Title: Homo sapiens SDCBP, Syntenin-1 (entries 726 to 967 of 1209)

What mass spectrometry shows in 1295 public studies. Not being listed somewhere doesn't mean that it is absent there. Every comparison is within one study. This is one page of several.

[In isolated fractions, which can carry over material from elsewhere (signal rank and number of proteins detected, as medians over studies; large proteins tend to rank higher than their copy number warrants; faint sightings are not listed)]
- MDA-MB-231 cells, exosomes: rank 41 of 530 (1 study)
- MCF7 cells, extracellular vesicles: rank 55 of 940 (3 studies, 8 to 130)
- MHCCLM3 cells, extracellular vesicles: rank 71 of 1500 (1 study)
- SW480 cells, extracellular vesicles: rank 76 of 1600 (2 studies, 72 to 80)
- SK-N-AS cells, plasma membrane: rank 130 of 4400 (1 study)
- milk, extracellular vesicles: rank 24 of 140 (1 study)
- saliva, extracellular vesicles: rank 64 of 900 (2 studies, 39 to 90)
- IMR-90 cells, insoluble fraction: rank 190 of 7300 (1 study)
- IMR-90 cells, soluble fraction: rank 180 of 7100 (1 study)
- Expi293F cells, extracellular vesicles: rank 120 of 2900 (1 study)
- vascular smooth muscle cells, extracellular vesicles: rank 110 of 2300 (2 studies, 65 to 150)
- melanoma cells, 80S monosomes: rank 36 of 250 (1 study)
- natural killer cells, extracellular vesicles: rank 61 of 700 (1 study)
- cerebrospinal fluid, extracellular vesicles: rank 84 of 1300 (1 study)
- placental mesenchymal stromal cells, extracellular vesicles: rank 73 of 880 (1 study)
- breast fibroblasts, extracellular vesicles: rank 86 of 1100 (1 study)
- MHCC97L cells, extracellular vesicles: rank 97 of 1500 (1 study)
- cerebral organoids, extracellular vesicles: rank 91 of 1300 (1 study)
- fibroblasts, culture medium: rank 97 of 1300 (1 study)
- glioma cells, extracellular vesicles: rank 84 of 980 (1 study)
- IMR-90 cells, lysosomes: rank 99 of 1300 (1 study)
- PC-3 cells, extracellular vesicles: rank 88 of 1000 (3 studies, 11 to 200)
- K562 cells, extracellular vesicles: rank 120 of 1700 (2 studies, 73 to 160)
- HEK293T cells, lysosomes: rank 150 of 2700 (1 study)
- A549 cells, early endosomes (Homo sapiens with Influenza A virus): rank 250 of 7400 (1 study)
- HT-29 cells, culture medium: rank 140 of 2200 (1 study)
- RKO cells, culture medium: rank 150 of 2200 (1 study)
- SW480 cells, culture medium: rank 200 of 3700 (2 studies, 110 to 280)
- MRC-5 cells, extracellular vesicles: rank 95 of 860 (2 studies, 30 to 160)
- regulatory T cells, extracellular vesicles: rank 95 of 840 (1 study)
- HEK293 cells, extracellular vesicles: rank 93 of 770 (1 study)
- trophectoderm stem cells, extracellular vesicles: rank 160 of 2300 (1 study)
- AsPC-1 cells, culture medium: rank 130 of 1300 (1 study)
- stromal vascular fraction, extracellular vesicles: rank 71 of 390 (1 study)
- prefrontal cortex, extracellular vesicles: rank 100 of 820 (1 study)
- CD8+ T cells, extracellular vesicles: rank 92 of 580 (1 study)
- engineered vascular tissue, ECM-enriched extract (guanidine): rank 340 of 7800 (1 study)
- SUIT-2 cells, culture medium: rank 180 of 1900 (1 study)
- HEK293 cells, culture medium: rank 150 of 1300 (1 study)
- caudate nucleus, extracellular vesicles: rank 130 of 840 (1 study)
- Jurkat cells, extracellular vesicles: rank 250 of 3100 (2 studies, 170 to 330)
- melanoma cells, 40S ribosomal subunits: rank 96 of 460 (1 study)
- NLF cells, plasma membrane: rank 300 of 4300 (1 study)
- HCT116 cells, culture medium: rank 220 of 2400 (2 studies, 170 to 280)
- HCT116 cells, membranes: rank 280 of 3800 (1 study)
- SH-SY5Y cells, plasma membrane: rank 310 of 4600 (1 study)
- lung, extracellular vesicles: rank 200 of 1800 (1 study)
- CD4+ T cells, extracellular vesicles: rank 150 of 1000 (1 study)
- virions (Zaire ebolavirus with Homo sapiens): rank 280 of 3300 (1 study)
- mesenchymal stromal cells, extracellular vesicles: rank 240 of 2200 (1 study)
- NB-EBC1 cells, plasma membrane: rank 370 of 5000 (1 study)
- blood plasma, extracellular vesicles: rank 180 of 1200 (2 studies, 120 to 240)
- bronchoalveolar lavage fluid, depleted of abundant proteins: rank 140 of 720 (1 study)
- THP-1 macrophages, lipid droplets: rank 210 of 1600 (1 study)
- JEG-3 cells, extracellular vesicles (Homo sapiens with Zika virus): rank 220 of 1600 (1 study)
- NBL-S cells, plasma membrane: rank 380 of 4800 (1 study)
- MDA-MB-468 cells, culture medium: rank 280 of 2400 (1 study)
- hippocampus, extracellular vesicles: rank 170 of 870 (1 study)
- NCI-H2081 cells, culture medium: rank 220 of 1400 (1 study)
- ARPE-19 cells, late endosomes: rank 280 of 2400 (1 study)
- K562 cells, lysosomal insoluble fraction: rank 350 of 3600 (1 study)
- H1299 cells, nuclear inclusions: rank 340 of 3300 (1 study)
- ascites, extracellular vesicles: rank 240 of 1600 (2 studies, 180 to 290)
- PANC-1 cells, culture medium: rank 280 of 2200 (2 studies, 170 to 400)
- Caco-2 cells, culture medium: rank 280 of 2200 (1 study)
- metastatic melanoma tissue, extracellular vesicles: rank 470 of 6000 (1 study)
- DOK cells, migrasomes: rank 290 of 2300 (1 study)
- HCT116 cells, mitochondria: rank 320 of 2700 (1 study)
- LS1034 cells, culture medium: rank 490 of 5700 (1 study)
- LoVo cells, culture medium: rank 300 of 2100 (1 study)
- bronchial epithelial cells, mucus: rank 420 of 4000 (1 study)
- foreskin fibroblasts, cytoplasm: rank 510 of 5900 (1 study)
- Man-13 embryonic stem cells, culture medium: rank 320 of 2300 (1 study)
- carotid atherosclerotic plaque, extracellular vesicles: rank 220 of 980 (2 studies, 170 to 260)
- IMR-5 cells, plasma membrane: rank 460 of 4500 (1 study)
- MHCC97L cells, culture medium: rank 230 of 1100 (1 study)
- A549 cells, culture medium: rank 380 of 2900 (2 studies, 380 to 390)
- K562 cells, lysosomes: rank 450 of 3700 (1 study)
- nasal epithelial cells, mucus: rank 460 of 4000 (1 study)
- seminal plasma, extracellular vesicles: rank 350 of 2200 (1 study)
- BEAS-2B cells, cytoplasm: rank 460 of 3800 (1 study)
- BEL-1 cells, cell surface: rank 360 of 2300 (1 study)
- NB-19 cells, culture medium: rank 210 of 750 (1 study)
- dermal fibroblasts, extracellular matrix: rank 280 of 1400 (1 study)
- adipocytes, extracellular vesicles: rank 230 of 920 (1 study)
- induced pluripotent stem cells, culture medium: rank 300 of 1600 (1 study)
- glioblastoma cells, culture medium: rank 380 of 2400 (1 study)
- adipose-derived mesenchymal stromal cells, culture medium: rank 490 of 3700 (2 studies, 260 to 720)
- brain microvascular endothelial cells, extracellular vesicles: rank 380 of 2200 (2 studies, 40 to 730)
- foreskin fibroblasts, nucleus: rank 550 of 4500 (1 study)
- primary NK cells, extracellular vesicles: rank 340 of 1700 (1 study)
- iPSC-derived motor neurons, synaptosomes: rank 480 of 3300 (1 study)
- HepG2 cells, mitochondria: rank 340 of 1700 (1 study)
- L363 cells, cell surface: rank 480 of 3000 (1 study)
- neuroblastoma xenograft, plasma membrane: rank 580 of 4300 (1 study)
- endometrial tumor, extracellular vesicles: rank 270 of 900 (1 study)
- THP-1 cells, culture medium: rank 400 of 2000 (1 study)
- pancreatic ductal adenocarcinoma cells, secretome: rank 510 of 3100 (1 study)
- H1703 cells, culture medium: rank 300 of 1100 (1 study)
- engineered vascular tissue, soluble extract: rank 850 of 8100 (1 study)
- SK-N-BE(2)-C cells, plasma membrane: rank 670 of 4900 (1 study)
- DiFi cells, extracellular nanoparticles: rank 350 of 1300 (1 study)
- keratinocytes, culture medium: rank 330 of 1200 (1 study)
- rhabdomyosarcoma cells, membranes: rank 660 of 4500 (1 study)
- K562 cells, mitochondria insoluble fraction: rank 520 of 2700 (1 study)
- NGP cells, plasma membrane: rank 750 of 5500 (1 study)
- MIA PaCa-2 cells, culture medium: rank 510 of 2600 (2 studies, 300 to 720)
- JEG-3 cells, extracellular vesicles: rank 410 of 1600 (1 study)
- MDA-MB-231 cells, culture medium: rank 540 of 2800 (2 studies, 240 to 840)
- Kelly cells, plasma membrane: rank 600 of 3400 (1 study)
- colorectal cancer cell lines, culture medium: rank 680 of 4100 (1 study)
- ARPE-19 cells, early endosomes: rank 540 of 2600 (1 study)
- TOM-1 cells, cell surface: rank 520 of 2300 (1 study)
- adipocytes, culture medium: rank 440 of 1600 (1 study)
- RPMI 8226 cells, cell surface: rank 670 of 3400 (1 study)
- HUVEC, culture medium: rank 650 of 3100 (1 study)
- cancer-associated fibroblasts, culture medium: rank 760 of 4100 (1 study)
- retinal pigment epithelium, mitochondria-enriched fraction: rank 780 of 4100 (1 study)
- HEK293T cells, mitochondria: rank 650 of 2800 (2 studies, 630 to 680)
- cerebral cortex, microvessels: rank 960 of 6100 (1 study)
- pancreatic cancer cell lines, culture medium: rank 800 of 4100 (1 study)
- frontal cortex, sarkosyl-insoluble fraction: rank 570 of 2100 (1 study)
- iPSC-derived cardiac fibroblast matrix, decellularized extracellular matrix: rank 960 of 5700 (1 study)
- KM12L4a cells, culture medium: rank 680 of 2700 (1 study)
- WI-26 fibroblasts, culture medium: rank 580 of 2000 (1 study)
- lung cancer cell lines, culture medium: rank 840 of 4100 (1 study)
- MM.1S cells, cell surface: rank 730 of 2900 (1 study)
- breast adipose tissue, extracellular vesicles: rank 650 of 2300 (1 study)
- HEK293 cells, polysome fractions 9-10: rank 740 of 2900 (1 study)
- HNSCC cell lines, culture medium: rank 750 of 3000 (1 study)
- white matter, extracellular vesicles: rank 810 of 3500 (1 study)
- KE-37 cells, centrosomes: rank 760 of 3000 (1 study)
- dental pulp stem cells, culture medium: rank 670 of 2300 (1 study)
- HBEC34-KT cells, culture medium: rank 1000 of 5000 (1 study)
- brain white matter, myelin: rank 970 of 4600 (1 study)
- NCI-H358 cells in decellularized lung scaffold, extracellular matrix extract (Homo sapiens with Rattus norvegicus): rank 800 of 3000 (1 study)
- HEK293F cells, cytoplasm: rank 1100 of 5700 (1 study)
- angular gyrus, Sarkosyl-soluble fraction: rank 1100 of 4000 (1 study)
- RPE1 cells, chromatin: rank 1200 of 4600 (1 study)
- HEK293F cells, microsomes: rank 1000 of 3500 (1 study)
- HEK293 cells, mitochondria: rank 1300 of 4800 (2 studies, 800 to 1700)
- angular gyrus, sarkosyl-insoluble fraction: rank 1600 of 7500 (1 study)
- HCT116 cells, nucleus: rank 1400 of 4700 (1 study)

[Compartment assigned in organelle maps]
- plasma membrane: MRC-5 cells, fibroblasts
- lysosome (UniProt gives cell junction and focal adhesion): HEK293 cells, U2OS cells
- endoplasmic reticulum: A549 cells

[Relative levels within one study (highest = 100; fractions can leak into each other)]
- pleura cancer cell lines 100, skin cancer cell lines 96, autonomic ganglia cancer cell lines 77, central nervous system cancer cell lines 65, down to liver cancer cell lines 24
- hCMEC/D3 cells plasma membrane 100, hCMEC/D3 cells crude membranes 81, HBMEC/ciB cells plasma membrane 47, HBMEC/ciB cells crude membranes 34
- BT-549 cells 100, HCC1187 cells 31, HCC1954 cells 26, HCC1937 cells 22, down to SK-BR-3 cells 13
- Kupffer cells 100, hepatic stellate cells 58, liver sinusoidal endothelial cells 36, hepatocytes 4
- foreskin fibroblasts 100, embryoid bodies 29, induced pluripotent stem cells 22
- HT-29 cells 100, induced pluripotent stem cells 21, RKO cells 20
- embryoid bodies 100, foreskin fibroblasts 87, embryonic stem cells 55
- A-498 cells 100, ECRF24 cells 59, Caki-2 cells 26, Caki-1 cells 16, down to ACHN cells 9
- BEL-1 cells cell surface 100, TOM-1 cells cell surface 74, REH cells cell surface 40, BV-173 cells cell surface 29, down to KOPN-8 cells cell surface 9
- adipose-derived mesenchymal stromal cells extracellular vesicles 100, dermal fibroblasts extracellular vesicles 61, dermal fibroblasts culture medium 1
- MOLM-13 cells 100, PL-21 cells 80, OCI-AML5 cells 79, ML-2 cells 78, down to SD-1 cells 11
- SH-4 cells 100, SK-MEL-3 cells 82, SK-MEL-1 cells 70, G-361 cells 43, down to A375 cells 4
- HPB-ALL cells 100, COG-LL-317 cells 87, MOLT-3 cells 85, MOLT-16 cells 75, down to MHH-CALL-4 cells 17
- MCF7 cells extracellular vesicles 100, MDA-MB-231 cells extracellular vesicles 48, ZR-75 cells extracellular vesicles 26, MDA-MB-453 cells extracellular vesicles 13
- SU.86.86 cells 100, COR-L24 cells 74, KYSE-270 cells 19, TT cells 17
- foreskin fibroblasts 100, 2102Ep cells 11, embryonic stem cells 5
- fractions of trophectoderm stem cells: extracellular vesicles 100, whole 21, nanovesicles 16
- HEK293T cells 100, SK-N-AS cells 92, CAL-33 cells 77, Jurkat cells 27
- PH5CH hepatocytes 100, Huh7 cells 45, SNU-182 cells 41, SNU-387 cells 37, down to HuH-6 cells 13
- LPS141 cells 100, SK-MEL-2 cells 74, A431 cells 52, NCI-H2030 cells 29, down to MCF7 cells 10
- SW1990 cells 100, HPAC cells 31, MIA PaCa-2 cells 18, Panc 10.05 cells 17, down to PANC-1 cells 9
- GAMG cells 100, HEK293 cells 35, A549 cells 34, RKO cells 29, down to HepG2 cells 3
- PH5CM-LTb1 cells 100, PH5CH-LTm cells 95, PH5CH cells 78, Huh7 cells 35, down to Huh-6 cells 10
- GIN31 cells 100, GIN8 cells 84, astrocytes 29, GIN28 cells 23
- GIN31 cells membranes 100, GIN8 cells membranes 58, astrocytes membranes 17, GIN28 cells membranes 12
- CaOV3 cells 100, KURAMOCHI cells 94, ES-2 cells 78, JHOC-5 cells 62, down to OVSAHO cells 12
- bone marrow reticulocytes 100, reticulocytes 63
- fractions of DiFi cells: extracellular vesicles 100, heavy extracellular vesicles 51, non-vesicular fraction 5
- BT-549 cells 100, MCF10A cells 23, MDA-MB-231 cells 21
- fractions of HEK293T cells: microsomes 100, REEP5-positive ER membrane vesicles 65, whole 50
- fractions of MDA-MB-231 cells: small extracellular vesicles 100, large extracellular vesicles 11, blebbisomes 8, motile vesicles 6

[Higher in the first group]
- human 1BR3-hTERT immortalized fibroblasts; 6 Gy irradiation (48 h) vs untreated, in PBRM1 knockout cells: 1.5× (n=2)
- human 22Rv1 prostate cancer cells; long-term zinc treatment vs untreated: 3× (n=3)
- human A375 melanoma cells; A922500 (DGAT1 inhibitor, 72 h) vs untreated: 1.6× (n=3)
- human A549 cells; NS1 G184R vs NS1 G184 virus (F103/M106 background): 2× (n=6)
- human A549 cells; NS1 G184R vs NS1 G184 virus (dsRNA-binding mutant, F103/M106 background): 1.9× (n=6)
- extracellular vesicles isolated from human amniotic fluid; term vs second trimester gestation: 2.5× (n=6)
- primary B cells isolated from human peripheral blood and cultured; EBV infection (2 days) vs uninfected: 1.4× (n=3)
- chromatin fraction of human BLaER1 cells; 24 h after induction vs uninduced, both DMSO vehicle: 3.9× (n=3)
- large extracellular vesicles isolated from blood plasma of healthy adults; 7 days storage vs immediate processing, citrate tube: 9.4× (n=3)
- extracellular vesicles from conditioned medium of human bone marrow mesenchymal stromal cells vs extracellular vesicles prepared from unconditioned platelet lysate-supplemented culture medium; active MSC-EV preparations vs platelet lysate EV control: 1.9× (n=3)
- human BT-549 breast cancer cells vs human MCF-10A breast epithelial cells; BT-549 triple-negative breast cancer cells vs non-tumorigenic MCF-10A cells: 4.4× (n=9)
- human Caco-2 cells; TNFa-mix vs untreated: 3.1× (n=6)
- engineered cardiac microtissues from human embryonic stem cell-derived cardiomyocytes and fibroblasts; hESC-macrophage engraftment vs no macrophages, day 3: 3.6× (n=7)
- engineered cardiac microtissues from human embryonic stem cell-derived cardiomyocytes and fibroblasts; hESC-macrophage engraftment vs no macrophages, day 14: 2× (n=9)
- human pluripotent stem cell-derived cardiac organoids (DM-matured) with corrected DSP gene; INCB054329 vs vehicle in DSP-corrected organoids: 1.5× (n=4)
- human cerebral organoids derived from stem cells; day 120 vs day 0 of differentiation: 1.4× (n=4)
- formalin-fixed paraffin-embedded tissue from colorectal cancer patients; primary colorectal cancer tumour vs normal colon tissue: 2.3× (n=16)
- colon tissue from colorectal cancer patients; colorectal cancer tumor vs adjacent normal tissue: 1.8× (n=45)
- colorectal carcinoma tissue vs colorectal adenoma tissue; colorectal cancer vs adenoma: 1.5× (n=30)
- primary human coronary artery endothelial cells cultured for 7 days; 1% O2 vs 20% O2 for 7 days: 5× (n=5)
- 10-week cortical organoids differentiated from human induced pluripotent stem cells vs human induced pluripotent stem cells (UCLiOO017-A-1 line); cortical organoids (IDMA medium) vs undifferentiated iPSCs: 2.7× (n=3)
- cultured human cells; covalent PIN1 inhibitor CL41 vs DMSO: 1.5× (n=2)
- cultured human cells; covalent PIN1 inhibitor CL71 vs DMSO: 1.5× (n=2)
- cultured human cells (FamC set); Torin plus ATR inhibitor vs Torin alone: 2.9× (n=4)
- cultured human cells (FamB set); Torin plus ATR inhibitor vs Torin alone: 3.4× (n=4)
- cultured human cells; STM METTL3 inhibitor vs DMSO: 1.5× (n=4)
- normal human dermal fibroblasts cultured in vitro; conversion into adipocyte-like cells vs non-converted fibroblasts: 2.5× (n=6)
- embryoid bodies differentiated from human HS980 embryonic stem cells vs human HS980 embryonic stem cells; embryoid body differentiation vs undifferentiated stem cells: 1.8× (n=3)
- patient-derived GNS166 glioma stem cells cultured as adherent neural stem cell cultures; 5 µM FRB44 vs untreated: 1.7× (n=4)
- patient-derived GNS166 glioma stem cells cultured as adherent neural stem cell cultures; 5 µM FRB56 vs untreated: 2× (n=4)
- human Hap1 cells; chloroquine vs untreated: 2.3× (n=2)
- human Hap1 cells; chloroquine vs untreated, both DDI2 knockout: 2.4× (n=2)
- human HCC827 lung adenocarcinoma cells; gefitinib-resistant HCC827/GR vs parental HCC827: 1.9× (n=3)
- human HCT116 colorectal cancer cells; CSC-enriched spheroids in serum-free 3D culture vs adherent parental cells in serum-containing medium: 4.8× (n=3)
- urea-soluble insoluble fraction of human HEK293 cells transfected with huntingtin exon 1 constructs; Httex1 72Q-GFP vs GFP alone: 54× (n=3)
- human HEK293 cells; AOX expression in COX6B1 knockout vs COX6B1 knockout: 1.6× (n=3)
- human HEK293T cells; chronic heat stress 39 °C for 1 day vs 37 °C, wild type: 1.5× (n=3)
- human HEK293T cells; chronic heat stress 39 °C for 4 days vs 37 °C, wild type: 1.8× (n=3)
- human HEK293T cells; chronic heat stress 39 °C for 4 days vs 37 °C, Hsp90α knockout: 1.8× (n=3)
- CD34-positive hematopoietic stem cells from mobilized peripheral blood of healthy donors, expanded in vitro; 14 days on 3D PDMS scaffolds vs day 0: 1.8× (n=4)
- human hematopoietic stem cells cultured ex vivo; day 11 vs day 7 of culture: 1.6× (n=4)
- 3D spheroids of primary human hepatocytes; serum-free substitute vs fetal bovine serum at seeding, 1 week culture: 1.7× (n=4)
- human HepG2 cells; simvastatin (25 µM, 48 h) vs vehicle control: 2.4× (n=3, technical repeats)
- human HFF-1 foreskin fibroblasts; HCMV infection (48 h) vs mock, in wild-type cells: 1.9× (n=4)
- human HFF-1 foreskin fibroblasts; HCMV infection (72 h) vs mock, in wild-type cells: 1.8× (n=4)
- human HFFF-TERT fibroblasts; MG132 (from 2 h after infection) vs no MG132, in vaccinia virus infection at 12 h: 1.4× (n=3)
- human HL-60 clone 15 cells; sodium butyrate (0.5 mM, 5 days) vs undifferentiated: 1.8× (n=4)
- human HL-60 clone 15 cells; sodium butyrate plus IL-5 (5 days) vs undifferentiated: 2.2× (n=4)
- human HMC3 microglial cells; Torin2 (24 h) vs DMSO: 2.2× (n=3)
- human Huh7 hepatoma cells; 10 mM FAC vs untreated: 1.7× (n=4)
- human Huh7 hepatoma cells; 10 mM FAC with copper vs untreated: 1.6× (n=4)
- human imBMEP-A immortalized bone marrow erythroid progenitor cells; day 7 vs day 0 of differentiation: 4.8× (n=8)
- human hiPSC-derived Ngn2-induced neurons vs human hiPSCs; Ngn2-induced neurons (18 days) vs hiPSCs: 3.1× (n=2)
- human iPSC-derived NGN2-induced glutamatergic neurons; differentiation time point 10 vs time point 1: 3.2× (n=2)
- H9 human embryonic stem cells differentiating into induced neurons by NGN2 induction; day 1 vs day 0 of neuronal differentiation: 1.6× (n=2)
- H9 human embryonic stem cells differentiating into induced neurons by NGN2 induction; day 2 vs day 0 of neuronal differentiation: 2.1× (n=2)
- H9 human embryonic stem cells differentiating into induced neurons by NGN2 induction; day 4 vs day 0 of neuronal differentiation: 1.6× (n=2)
- H9 human embryonic stem cells differentiating into induced neurons by NGN2 induction; day 6 vs day 0 of neuronal differentiation: 1.4× (n=2)
- H9 human embryonic stem cells differentiating into induced neurons by NGN2 induction; day 12 vs day 0 of neuronal differentiation: 1.4× (n=2)
- human iPSC-derived NGN2-induced glial-free excitatory neurons (igNeurons) differentiated from iPSCs; 9 days of differentiation vs undifferentiated iPSCs: 3.3× (n=3)
- human iPSC-derived NGN2-induced glial-free excitatory neurons (igNeurons) differentiated from iPSCs; day 40 neurons vs undifferentiated iPSCs: 2.6× (n=3)
- human iPSC-derived cells carrying doxycycline-inducible NGN2, cultured feeder-free; day 14 of neuronal induction vs undifferentiated iPSCs: 1.7× (n=3)
- human iPSC-derived cardiomyocytes; day 60 vs day 5 of maturation, wild type: 2× (n=3)
- human iPSC-derived cardiomyocytes; day 60 vs day 5 of maturation, cTnC D65A mutant: 2.1× (n=3)
- human iPSC-derived endothelial cells vs human induced pluripotent stem cells; iPSC-derived endothelial cells (day 21) vs undifferentiated iPSCs: 2.1× (n=3)